Phenylalanine--tRNA ligase alpha subunit (pheS), Bacillus subtilis

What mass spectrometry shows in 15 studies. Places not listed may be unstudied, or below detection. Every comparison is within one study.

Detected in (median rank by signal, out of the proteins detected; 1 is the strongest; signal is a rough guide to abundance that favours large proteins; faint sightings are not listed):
spores  no. 190 of 1500 (2 studies, 170 to 210)
cultured cells  no. 300 of 1600 (9 studies, middle half 280 to 370)
pellicle biofilm  no. 400 of 2500 (1 study)
spores and germinating cells  no. 460 of 1500 (1 study)

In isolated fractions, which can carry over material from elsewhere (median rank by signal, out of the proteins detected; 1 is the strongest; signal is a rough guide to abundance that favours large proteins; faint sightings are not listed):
cultured cells, soluble fraction  no. 230 of 1700 (1 study)
cultured cells, culture medium  no. 240 of 1300 (1 study)
cultured cells, cytosol  no. 290 of 1100 (1 study)